== Cilia- and flagella- associated protein 210 (CFAP210), Homo sapiens ==

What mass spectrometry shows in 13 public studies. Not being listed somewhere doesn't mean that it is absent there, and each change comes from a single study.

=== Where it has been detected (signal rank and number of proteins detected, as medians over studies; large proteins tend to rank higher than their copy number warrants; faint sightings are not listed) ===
• sperm [no. 950 of 4000 (7 studies, 390 to 2400)]
• tumor interstitial fluid [no. 980 of 2200 (1 study)]
• nasal epithelium ALI culture (Homo sapiens with Severe acute respiratory syndrome coronavirus 2) [no. 2000 of 4300 (1 study)]
• nasal epithelium ALI culture [no. 2000 of 4300 (1 study)]
• bronchoalveolar lavage fluid [no. 2100 of 4600 (1 study)]
• pancreatic cancer cells [no. 3300 of 6300 (1 study)]

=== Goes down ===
• ancestral SARS-CoV-2 (3 days) vs not infected — human Calu-3 lung adenocarcinoma cells — 1.6-fold (n=3)
• CTCF degradation by IAA (48 h) vs untreated — human SEM B-cell acute lymphoblastic leukemia cells carrying an auxin-inducible degron on CTCF — 1.3-fold (n=3)